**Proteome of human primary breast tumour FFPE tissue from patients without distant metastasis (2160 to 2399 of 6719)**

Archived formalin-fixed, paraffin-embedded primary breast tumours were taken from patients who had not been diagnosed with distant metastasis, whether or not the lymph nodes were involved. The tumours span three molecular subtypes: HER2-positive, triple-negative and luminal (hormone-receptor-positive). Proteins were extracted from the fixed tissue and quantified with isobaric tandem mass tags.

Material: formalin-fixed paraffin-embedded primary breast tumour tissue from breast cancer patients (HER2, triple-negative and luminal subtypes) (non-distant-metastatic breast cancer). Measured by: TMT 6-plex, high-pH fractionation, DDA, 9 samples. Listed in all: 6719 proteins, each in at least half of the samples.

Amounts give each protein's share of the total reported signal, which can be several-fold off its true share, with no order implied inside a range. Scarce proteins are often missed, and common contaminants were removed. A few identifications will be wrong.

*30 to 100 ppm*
{"gene_name": "AAMDC", "protein": "Mth938 domain-containing protein"}
{"gene_name": "ABCB7", "protein": "Iron-sulfur clusters transporter ABCB7, mitochondrial"}
{"gene_name": "ABCB8", "protein": "Mitochondrial potassium channel ATP-binding subunit"}
{"gene_name": "ABHD12", "protein": "Lysophosphatidylserine lipase ABHD12"}
{"gene_name": "ACOT7", "protein": "Cytosolic acyl coenzyme A thioester hydrolase"}
{"gene_name": "ADK", "protein": "Adenosine kinase"}
{"gene_name": "ADO", "protein": "2-aminoethanethiol dioxygenase"}
{"gene_name": "AFM", "protein": "Afamin"}
{"gene_name": "AGPAT3", "protein": "1-acyl-sn-glycerol-3-phosphate acyltransferase gamma"}
{"gene_name": "AHNAK2", "protein": "Protein AHNAK2"}
{"gene_name": "AKT1", "protein": "RAC-alpha serine/threonine-protein kinase"}
{"gene_name": "ALG1", "protein": "Chitobiosyldiphosphodolichol beta-mannosyltransferase"}
{"gene_name": "AMBP", "protein": "Protein AMBP"}
{"gene_name": "AP1S1", "protein": "AP-1 complex subunit sigma-1A"}
{"gene_name": "AP2S1", "protein": "AP-2 complex subunit sigma"}
{"gene_name": "AP3M1", "protein": "AP-3 complex subunit mu-1"}
{"gene_name": "ARHGAP4", "protein": "Rho GTPase-activating protein 4"}
{"gene_name": "ARID1A", "protein": "AT-rich interactive domain-containing protein 1A"}
{"gene_name": "ARL3", "protein": "ADP-ribosylation factor-like protein 3"}
{"gene_name": "ARMC10", "protein": "Armadillo repeat-containing protein 10"}
{"gene_name": "ARMCX1", "protein": "Armadillo repeat-containing X-linked protein 1"}
{"gene_name": "ARPIN", "protein": "Arpin"}
{"gene_name": "ATG7", "protein": "Ubiquitin-like modifier-activating enzyme ATG7"}
{"gene_name": "ATP1B3", "protein": "Sodium/potassium-transporting ATPase subunit beta-3"}
{"gene_name": "ATP2B1", "protein": "Plasma membrane calcium-transporting ATPase 1"}
{"gene_name": "ATP5J2-PTCD1", "protein": "Protein ATP5J2-PTCD1"}
{"gene_name": "BSG", "protein": "Basigin"}
{"gene_name": "C16orf62", "protein": "UPF0505 protein C16orf62"}
{"gene_name": "C8B", "protein": "Complement component C8 beta chain"}
{"gene_name": "CARS2", "protein": "Probable cysteine--tRNA ligase, mitochondrial"}
{"gene_name": "CASP1", "protein": "Caspase-1"}
{"gene_name": "CBX5", "protein": "Chromobox protein homolog 5"}
{"gene_name": "CCDC9", "protein": "Coiled-coil domain-containing protein 9"}
{"gene_name": "CD109", "protein": "CD109 antigen"}
{"gene_name": "CD47", "protein": "Leukocyte surface antigen CD47"}
{"gene_name": "CDK11B", "protein": "Cyclin-dependent kinase 11B"}
{"gene_name": "CGN", "protein": "Cingulin"}
{"gene_name": "CHMP1B", "protein": "Charged multivesicular body protein 1b"}
{"gene_name": "CIAPIN1", "protein": "Anamorsin"}
{"gene_name": "CLASP1", "protein": "CLIP-associating protein 1"}
{"gene_name": "CLEC11A", "protein": "C-type lectin domain family 11 member A"}
{"gene_name": "CLPX", "protein": "ATP-dependent clpX-like chaperone, mitochondrial"}
{"gene_name": "COA3", "protein": "Cytochrome c oxidase assembly factor 3 homolog, mitochondrial"}
{"gene_name": "COL5A2", "protein": "Collagen alpha-2(V) chain"}
{"gene_name": "COL7A1", "protein": "Collagen alpha-1(VII) chain"}
{"gene_name": "COPS2", "protein": "COP9 signalosome complex subunit 2"}
{"gene_name": "COPZ1", "protein": "Coatomer subunit zeta-1"}
{"gene_name": "CPB1", "protein": "Carboxypeptidase B"}
{"gene_name": "CRABP1", "protein": "Cellular retinoic acid-binding protein 1"}
{"gene_name": "CRIP1", "protein": "Cysteine-rich protein 1"}
{"gene_name": "CRKL", "protein": "Crk-like protein"}
{"gene_name": "CRNKL1", "protein": "Crooked neck-like protein 1"}
{"gene_name": "CRTAP", "protein": "Cartilage-associated protein"}
{"gene_name": "CRYL1", "protein": "Lambda-crystallin homolog"}
{"gene_name": "CSNK1A1", "protein": "Casein kinase I isoform alpha"}
{"gene_name": "CSPG4", "protein": "Chondroitin sulfate proteoglycan 4"}
{"gene_name": "CTNNBL1", "protein": "Beta-catenin-like protein 1"}
{"gene_name": "DCK", "protein": "Deoxycytidine kinase"}
{"gene_name": "DCPS", "protein": "m7GpppX diphosphatase"}
{"gene_name": "DDX21", "protein": "Nucleolar RNA helicase 2"}
{"gene_name": "DHCR7", "protein": "7-dehydrocholesterol reductase"}
{"gene_name": "DNAJC1", "protein": "DnaJ homolog subfamily C member 1"}
{"gene_name": "DNAJC19", "protein": "Mitochondrial import inner membrane translocase subunit TIM14"}
{"gene_name": "DNMT1", "protein": "DNA (cytosine-5)-methyltransferase 1"}
{"gene_name": "DOCK1", "protein": "Dedicator of cytokinesis protein 1"}
{"gene_name": "DOCK10", "protein": "Dedicator of cytokinesis protein 10"}
{"gene_name": "DUSP23", "protein": "Dual specificity protein phosphatase 23"}
{"gene_name": "DYNC1LI2", "protein": "Cytoplasmic dynein 1 light intermediate chain 2"}
{"gene_name": "EARS2", "protein": "Nondiscriminating glutamyl-tRNA synthetase EARS2, mitochondrial"}
{"gene_name": "EEF1E1", "protein": "Eukaryotic translation elongation factor 1 epsilon-1"}
{"gene_name": "EFL1", "protein": "Elongation factor-like GTPase 1"}
{"gene_name": "EHHADH", "protein": "Peroxisomal bifunctional enzyme"}
{"gene_name": "EIF2B1", "protein": "Translation initiation factor eIF2B subunit alpha"}
{"gene_name": "EIF3K", "protein": "Eukaryotic translation initiation factor 3 subunit K"}
{"gene_name": "EIF6", "protein": "Eukaryotic translation initiation factor 6"}
{"gene_name": "ELOC", "protein": "Elongin-C"}
{"gene_name": "EMC2", "protein": "ER membrane protein complex subunit 2"}
{"gene_name": "F11R", "protein": "Junctional adhesion molecule A"}
{"gene_name": "FIBP", "protein": "Acidic fibroblast growth factor intracellular-binding protein"}
{"gene_name": "FKBP11", "protein": "Peptidyl-prolyl cis-trans isomerase FKBP11"}
{"gene_name": "FN3K", "protein": "Fructosamine-3-kinase"}
{"gene_name": "FNBP1L", "protein": "Formin-binding protein 1-like"}
{"gene_name": "FNTA", "protein": "Protein farnesyltransferase/geranylgeranyltransferase type-1 subunit alpha"}
{"gene_name": "FUCA1", "protein": "Tissue alpha-L-fucosidase"}
{"gene_name": "FYCO1", "protein": "FYVE and coiled-coil domain-containing protein 1"}
{"gene_name": "GIPC1", "protein": "PDZ domain-containing protein GIPC1"}
{"gene_name": "GIT1", "protein": "ARF GTPase-activating protein GIT1"}
{"gene_name": "GPNMB", "protein": "Transmembrane glycoprotein NMB"}
{"gene_name": "GRK2", "protein": "Beta-adrenergic receptor kinase 1"}
{"gene_name": "GSDMD", "protein": "Gasdermin domain containing 1, isoform CRA_d"}
{"gene_name": "GSTZ1", "protein": "Maleylacetoacetate isomerase"}
{"gene_name": "GUK1", "protein": "Guanylate kinase"}
{"gene_name": "GYS1", "protein": "Glycogen [starch] synthase, muscle"}
{"gene_name": "H1-2", "protein": "Histone H1.2"}
{"gene_name": "H2BC20P", "protein": "Putative histone H2B type 2-C"}
{"gene_name": "HAPLN3", "protein": "Hyaluronan and proteoglycan link protein 3"}
{"gene_name": "HARS2", "protein": "Histidine--tRNA ligase, mitochondrial"}
{"gene_name": "HBG1", "protein": "Hemoglobin subunit gamma-1"}
{"gene_name": "HDHD2", "protein": "Haloacid dehalogenase-like hydrolase domain-containing protein 2"}
{"gene_name": "HEATR5B", "protein": "HEAT repeat-containing protein 5B"}
{"gene_name": "HELZ2", "protein": "3'-5' exoribonuclease HELZ2"}
{"gene_name": "HGH1", "protein": "Protein HGH1 homolog"}
{"gene_name": "HSPA12B", "protein": "Heat shock 70 kDa protein 12B"}
{"gene_name": "HSPA14", "protein": "Heat shock 70 kDa protein 14"}
{"gene_name": "IBA57", "protein": "Iron-sulfur cluster assembly factor IBA57, mitochondrial"}
{"gene_name": "IDUA", "protein": "Alpha-L-iduronidase"}
{"gene_name": "IFIT3", "protein": "Interferon-induced protein with tetratricopeptide repeats 3"}
{"gene_name": "IGHV3-23", "protein": "Immunoglobulin heavy variable 3-23"}
{"gene_name": "IGKV2-30", "protein": "Immunoglobulin kappa variable 2-30"}
{"gene_name": "IKBKB", "protein": "Inhibitor of nuclear factor kappa-B kinase subunit beta"}
{"gene_name": "ILKAP", "protein": "Integrin-linked kinase-associated serine/threonine phosphatase 2C"}
{"gene_name": "INPP5D", "protein": "Phosphatidylinositol 3,4,5-trisphosphate 5-phosphatase 1"}
{"gene_name": "IRF6", "protein": "Interferon regulatory factor 6"}
{"gene_name": "ITGA1", "protein": "Integrin alpha-1"}
{"gene_name": "ITGA2", "protein": "Integrin alpha-2"}
{"gene_name": "ITGA5", "protein": "Integrin alpha-5"}
{"gene_name": "ITSN1", "protein": "Intersectin-1"}
{"gene_name": "KANK2", "protein": "KN motif and ankyrin repeat domain-containing protein 2"}
{"gene_name": "KDM3B", "protein": "Lysine-specific demethylase 3B"}
{"gene_name": "LAD1", "protein": "Ladinin-1"}
{"gene_name": "LARP4B", "protein": "La-related protein 4B"}
{"gene_name": "LGALS9", "protein": "Galectin-9"}
{"gene_name": "LIN7C", "protein": "Protein lin-7 homolog C"}
{"gene_name": "LPCAT1", "protein": "Lysophosphatidylcholine acyltransferase 1"}
{"gene_name": "LZTFL1", "protein": "Leucine zipper transcription factor-like protein 1"}
{"gene_name": "MAN1A1", "protein": "Mannosyl-oligosaccharide 1,2-alpha-mannosidase IA"}
{"gene_name": "MAOA", "protein": "Amine oxidase [flavin-containing] A"}
{"gene_name": "MAP2K1", "protein": "Dual specificity mitogen-activated protein kinase kinase 1"}
{"gene_name": "MAT2B", "protein": "Methionine adenosyltransferase 2 subunit beta"}
{"gene_name": "MBOAT7", "protein": "Membrane-bound acylglycerophosphatidylinositol O-acyltransferase MBOAT7"}
{"gene_name": "MCAM", "protein": "Cell surface glycoprotein MUC18"}
{"gene_name": "METTL7A", "protein": "Methyltransferase-like protein 7A"}
{"gene_name": "MROH1", "protein": "Maestro heat-like repeat-containing protein family member 1"}
{"gene_name": "MRPL1", "protein": "Large ribosomal subunit protein uL1m"}
{"gene_name": "MRPL38", "protein": "Large ribosomal subunit protein mL38"}
{"gene_name": "MRPL39", "protein": "Large ribosomal subunit protein mL39"}
{"gene_name": "MRPL4", "protein": "Large ribosomal subunit protein uL4m"}
{"gene_name": "MRPL45", "protein": "39S ribosomal protein L45, mitochondrial"}
{"gene_name": "MRTO4", "protein": "mRNA turnover protein 4 homolog"}
{"gene_name": "NAA25", "protein": "N-alpha-acetyltransferase 25, NatB auxiliary subunit"}
{"gene_name": "NAAA", "protein": "N-acylethanolamine-hydrolyzing acid amidase"}
{"gene_name": "NAP1L1", "protein": "Nucleosome assembly protein 1-like 1"}
{"gene_name": "NBAS", "protein": "NBAS subunit of NRZ tethering complex"}
{"gene_name": "NCSTN", "protein": "Nicastrin"}
{"gene_name": "NDUFB5", "protein": "NADH dehydrogenase [ubiquinone] 1 beta subcomplex subunit 5, mitochondrial"}
{"gene_name": "NDUFB9", "protein": "NADH dehydrogenase [ubiquinone] 1 beta subcomplex subunit 9"}
{"gene_name": "NECAP2", "protein": "Adaptin ear-binding coat-associated protein 2"}
{"gene_name": "NEK7", "protein": "Serine/threonine-protein kinase Nek7"}
{"gene_name": "NHSL3", "protein": "NHS-like protein 3"}
{"gene_name": "NIF3L1", "protein": "NIF3-like protein 1"}
{"gene_name": "NIPSNAP3A", "protein": "Protein NipSnap homolog 3A"}
{"gene_name": "NPEPL1", "protein": "Probable aminopeptidase NPEPL1"}
{"gene_name": "NT5C", "protein": "5'(3')-deoxyribonucleotidase, cytosolic type"}
{"gene_name": "NUDCD3", "protein": "NudC domain-containing protein 3"}
{"gene_name": "NUDT16", "protein": "U8 snoRNA-decapping enzyme"}
{"gene_name": "ODR4", "protein": "Protein odr-4 homolog"}
{"gene_name": "OSGEP", "protein": "tRNA N6-adenosine threonylcarbamoyltransferase"}
{"gene_name": "OSTF1", "protein": "Osteoclast-stimulating factor 1"}
{"gene_name": "OXSR1", "protein": "Serine/threonine-protein kinase OSR1"}
{"gene_name": "PACS1", "protein": "Phosphofurin acidic cluster sorting protein 1"}
{"gene_name": "PACSIN3", "protein": "Protein kinase C and casein kinase substrate in neurons protein 3"}
{"gene_name": "PAK4", "protein": "Serine/threonine-protein kinase PAK 4"}
{"gene_name": "PBDC1", "protein": "Protein PBDC1"}
{"gene_name": "PCOLCE", "protein": "Procollagen C-endopeptidase enhancer 1"}
{"gene_name": "PDLIM4", "protein": "PDZ and LIM domain protein 4"}
{"gene_name": "PEX11B", "protein": "Peroxisomal membrane protein 11B"}
{"gene_name": "PGM2L1", "protein": "Glucose 1,6-bisphosphate synthase"}
{"gene_name": "PI4K2A", "protein": "Phosphatidylinositol 4-kinase type 2-alpha"}
{"gene_name": "PIN1", "protein": "Peptidyl-prolyl cis-trans isomerase NIMA-interacting 1"}
{"gene_name": "PIP4K2B", "protein": "Phosphatidylinositol 5-phosphate 4-kinase type-2 beta"}
{"gene_name": "PIP4K2C", "protein": "Phosphatidylinositol 5-phosphate 4-kinase type-2 gamma"}
{"gene_name": "PLEKHF2", "protein": "Pleckstrin homology domain-containing family F member 2"}
{"gene_name": "PLRG1", "protein": "Pleiotropic regulator 1"}
{"gene_name": "PNKP", "protein": "Bifunctional polynucleotide phosphatase/kinase"}
{"gene_name": "POLB", "protein": "DNA polymerase beta"}
{"gene_name": "POLR2E", "protein": "DNA-directed RNA polymerases I, II, and III subunit RPABC1"}
{"gene_name": "PPID", "protein": "Peptidyl-prolyl cis-trans isomerase D"}
{"gene_name": "PRKAA1", "protein": "5'-AMP-activated protein kinase catalytic subunit alpha-1"}
{"gene_name": "PRKAR2B", "protein": "cAMP-dependent protein kinase type II-beta regulatory subunit"}
{"gene_name": "PRPSAP2", "protein": "Phosphoribosyl pyrophosphate synthase-associated protein 2"}
{"gene_name": "PSMD10", "protein": "26S proteasome non-ATPase regulatory subunit 10"}
{"gene_name": "PTER", "protein": "N-acetyltaurine hydrolase"}
{"gene_name": "PUS1", "protein": "Pseudouridylate synthase 1 homolog"}
{"gene_name": "RAB11FIP1", "protein": "Rab11 family-interacting protein 1"}
{"gene_name": "RAB13", "protein": "Ras-related protein Rab-13"}
{"gene_name": "RAB32", "protein": "Ras-related protein Rab-32"}
{"gene_name": "RAB4A", "protein": "Ras-related protein Rab-4A"}
{"gene_name": "RABEP1", "protein": "Rab GTPase-binding effector protein 1"}
{"gene_name": "RABGAP1", "protein": "Rab GTPase-activating protein 1"}
{"gene_name": "RAP1GDS1", "protein": "Rap1 GTPase-GDP dissociation stimulator 1"}
{"gene_name": "RAVER1", "protein": "Ribonucleoprotein PTB-binding 1"}
{"gene_name": "RBM26", "protein": "RNA-binding protein 26"}
{"gene_name": "RBM47", "protein": "RNA-binding protein 47"}
{"gene_name": "RCSD1", "protein": "CapZ-interacting protein"}
{"gene_name": "RFC4", "protein": "Replication factor C subunit 4"}
{"gene_name": "RPS12", "protein": "Small ribosomal subunit protein eS12"}
{"gene_name": "RRP1", "protein": "Ribosomal RNA processing protein 1 homolog A"}
{"gene_name": "RRP9", "protein": "U3 small nucleolar RNA-interacting protein 2"}
{"gene_name": "SEL1L", "protein": "Protein sel-1 homolog 1"}
{"gene_name": "SEPHS1", "protein": "Selenide, water dikinase 1"}
{"gene_name": "SERPINF2", "protein": "Alpha-2-antiplasmin"}
{"gene_name": "SF3A2", "protein": "Splicing factor 3A subunit 2"}
{"gene_name": "SIAE", "protein": "Sialate O-acetylesterase"}
{"gene_name": "SLC4A1", "protein": "Band 3 anion transport protein"}
{"gene_name": "SMARCA4", "protein": "SWI/SNF-related matrix-associated actin-dependent regulator of chromatin subfamily A member 4"}
{"gene_name": "SNRNP40", "protein": "U5 small nuclear ribonucleoprotein 40 kDa protein"}
{"gene_name": "SNX12", "protein": "Sorting nexin-12"}
{"gene_name": "SNX17", "protein": "Sorting nexin-17"}
{"gene_name": "SPATS2L", "protein": "SPATS2-like protein"}
{"gene_name": "STRN", "protein": "Striatin"}
{"gene_name": "TAOK3", "protein": "Serine/threonine-protein kinase TAO3"}
{"gene_name": "TBXAS1", "protein": "Thromboxane-A synthase"}
{"gene_name": "THYN1", "protein": "Thymocyte nuclear protein 1"}
{"gene_name": "TM9SF1", "protein": "Transmembrane 9 superfamily member 1"}
{"gene_name": "TM9SF2", "protein": "Transmembrane 9 superfamily member 2"}
{"gene_name": "TOP2A", "protein": "DNA topoisomerase 2-alpha"}
{"gene_name": "TRIP10", "protein": "Cdc42-interacting protein 4"}
{"gene_name": "TRIP12", "protein": "E3 ubiquitin-protein ligase TRIP12"}
{"gene_name": "TRIR", "protein": "Telomerase RNA component interacting RNase"}
{"gene_name": "TSR1", "protein": "Pre-rRNA-processing protein TSR1 homolog"}
{"gene_name": "TSTD1", "protein": "Thiosulfate:glutathione sulfurtransferase"}
{"gene_name": "UBE2Z", "protein": "Ubiquitin-conjugating enzyme E2 Z"}
{"gene_name": "UBQLN1", "protein": "Ubiquilin-1"}
{"gene_name": "UCHL1", "protein": "Ubiquitin carboxyl-terminal hydrolase"}
{"gene_name": "USP24", "protein": "Ubiquitin carboxyl-terminal hydrolase 24"}
{"gene_name": "VAMP7", "protein": "Vesicle-associated membrane protein 7"}
{"gene_name": "VAMP8", "protein": "Vesicle-associated membrane protein 8"}
{"gene_name": "VAV1", "protein": "Proto-oncogene vav"}
{"gene_name": "VBP1", "protein": "Prefoldin subunit 3"}
{"gene_name": "VPS33A", "protein": "Vacuolar protein sorting-associated protein 33A"}
{"gene_name": "VPS33B", "protein": "Vacuolar protein sorting-associated protein 33B"}
{"gene_name": "VPS36", "protein": "Vacuolar protein-sorting-associated protein 36"}
{"gene_name": "VPS52", "protein": "Vacuolar protein sorting-associated protein 52 homolog"}
{"gene_name": "WDR11", "protein": "WD repeat-containing protein 11"}
{"gene_name": "WDR33", "protein": "pre-mRNA 3' end processing protein WDR33"}
{"gene_name": "WIPF2", "protein": "WAS/WASL-interacting protein family member 2"}
{"gene_name": "XPO5", "protein": "Exportin-5"}
{"gene_name": "XRCC1", "protein": "DNA repair protein XRCC1"}
{"gene_name": "ZNF638", "protein": "Zinc finger protein 638"}
{"gene_name": "ZZEF1", "protein": "Zinc finger ZZ-type and EF-hand domain-containing protein 1"}